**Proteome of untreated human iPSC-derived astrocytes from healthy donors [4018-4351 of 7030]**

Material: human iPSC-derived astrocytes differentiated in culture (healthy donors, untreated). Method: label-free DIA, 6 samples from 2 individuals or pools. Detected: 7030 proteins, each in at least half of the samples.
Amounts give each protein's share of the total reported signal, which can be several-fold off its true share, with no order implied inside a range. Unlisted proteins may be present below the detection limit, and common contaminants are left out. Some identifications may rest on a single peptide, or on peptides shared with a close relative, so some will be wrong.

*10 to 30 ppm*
• AAAS
• ABLIM1
• AGPAT2
• ALDH3B1/ALDH3A2
• AMPD3/AMPD2
• ANAPC4
• ANKHD1
• ANKLE2
• APBA2
• APBB1
• ARHGAP10
• ARHGEF10
• ARL15
• ASAP2
• ASF1B/ASF1A
• ATE1
• ATG101
• ATM
• ATOX1
• ATP9A
• AZGP1
• BID
• BMS1
• BNIP1
• BRAP
• BROX
• C2CD5
• C3
• CAAP1
• CCDC80
• CCN2
• CCPG1
• CCS
• CD274
• CDC27
• CDC73
• CEMIP
• CHMP1B
• CHMP6
• CHSY3/CHSY1
• CHTOP
• CIP2A
• CISD2
• CLDN11
• CLGN
• CMTR1
• CNTNAP3
• COG2
• COMMD4
• COPS7B
• COX7A2L
• CREB1/ATF1
• CRELD1
• CRYBG1
• CRYL1
• CTNNBL1
• CTU2
• CWC27
• CWF19L1
• DCAF13
• DCAF6
• DCPS
• DCUN1D5
• DHX37
• DIABLO
• DICER1
• DIPK2A
• DLG3
• DLGAP4
• DNAJB2
• DNAJC16
• DNAJC21
• DOK1
• DOP1B
• DPM3
• DVL1/DVL2/DVL3
• DVL2/DVL3
• EFNB2
• EHBP1
• EHMT2
• ELOVL1
• EPHB3/EPHB4
• EVI5L
• EXOSC2
• FAM91A1
• FAP
• FAR1
• FBXL8
• FCGRT
• FILIP1
• FILIP1L
• FKBP14
• FMNL3
• FSD1
• FTSJ1
• FYTTD1
• GAS6
• GLCE
• GLDC
• GNG11
• GNL2
• GNPTG
• GORASP1/GORASP2
• GRAMD1A
• GTF2H2/GTF2H2C
• GTF3C5
• GTPBP6
• HDAC6
• HDAC7
• HEATR5A
• HEATR6
• HIP1
• HMBS
• HPS3
• HSD17B11
• HSD17B7
• HSD17B8
• IGBP1
• INTS1
• INTS3
• INTS7
• IPO11
• IQGAP3
• IRS2
• ITGA7
• ITPRIP
• KAT7
• KATNAL1
• KEAP1
• KGD4
• KIF3C/KIF3B
• KNTC1
• KRI1
• LIG3
• LPCAT1
• LRIG1
• MAN1A2
• MAOA
• MAP2K6
• MAP3K7
• MAPK8IP3
• MAPRE3
• MATN2
• MCMBP
• MEPCE
• METTL2B
• METTL9
• MICAL3
• MICALL1
• MID1
• MIPEP
• MRPL28
• MRPL53
• MRPL54
• MRPS2
• MRPS23
• MRPS35
• MT-CO3
• MT-ND2
• MTHFS
• MTMR1
• MTMR2
• MTPAP
• MTX2
• MTX3
• MX1
• NBEA
• NBN
• NCAM2
• NDUFA6
• NDUFAF2
• NDUFB5
• NEDD1
• NELFB
• NEPRO
• NFXL1
• NHERF2
• NKAP
• NOSIP
• NRM
• NT5C3A
• NUDT1
• NUP35
• NUP58
• OPA3
• OR51G2/OR51B5
• PARG
• PARVB/PARVA
• PATL1
• PCF11
• PCID2
• PCNT
• PDCD5
• PFDN5
• PHAX
• PHKG2
• PIGU
• PIR
• PKD2
• PKP2
• PLCD3
• PLEKHA2
• PLEKHO2
• PLXNB1
• POLR2C
• POP7
• PPAN
• PPIL3
• PPP1R14B
• PPP3CC
• PPP4R2
• PRKG1
• PTPRF
• PUS1
• PYROXD2
• QRICH1
• QSOX2
• RAB12
• RAB4B
• RABGGTB
• RARS2
• RBBP5
• RBM15B
• RBM6
• RBPMS
• RFC1
• RFC5
• RIPK2
• RNF123
• RNF2
• RPA3
• RPL7L1
• RPLP1
• RPTOR
• RSL24D1
• RSRC2
• RTL8A
• RTN4IP1
• S1PR3
• SAMD4A
• SDC1
• SELENOO
• SEPTIN10
• SERPINB1
• SESN2
• SETD3
• SEZ6L2
• SH3BP1
• SLC12A6/SLC12A4
• SLC12A7
• SLC27A1
• SLC35A3
• SLC39A11
• SLC4A2
• SLC4A7
• SLC9A1
• SLC9A7
• SMAD3
• SMG8
• SMPD4
• SNF8
• SNRPB2
• SNRPE
• SNX8
• SPG21
• SPMAP1
• SPR
• SPRYD7
• SPTLC2
• SRCAP
• SSH3
• SSU72
• STAT5A/STAT5B
• STK25
• STMN2
• STXBP5
• STXBP6
• SUCO
• SUOX
• SYMPK
• SYT1
• SYTL4
• TAOK3
• TBC1D23
• TGOLN2
• THBS3
• THG1L
• THNSL1
• THOC6
• TLR2
• TM4SF1
• TMEM126A
• TMEM40
• TMEM63B
• TMEM9B/TMEM9
• TPRG1L
• TRAPPC5
• TRBV14
• TRIM26
• TRIM46
• TRIM5
• TRIQK
• TRMT1
• TSSC4
• TTC19
• TTC39C
• TUBGCP3
• TUT7
• TXNDC12
• UBR1
• UBR5
• UEVLD
• UGCG
• UNC119
• USP11
• VPS41
• VPS51
• VRK2
• WASH3P/WASH2P
• WASH6P
• WDR3
• WDR55
• WDR74
• WDR76
• WDR91
• WRNIP1
• XIAP
• XRCC4
• XXYLT1
• ZC2HC1A
• ZDHHC17
• ZFP36L1
• ZNF330
• ZNFX1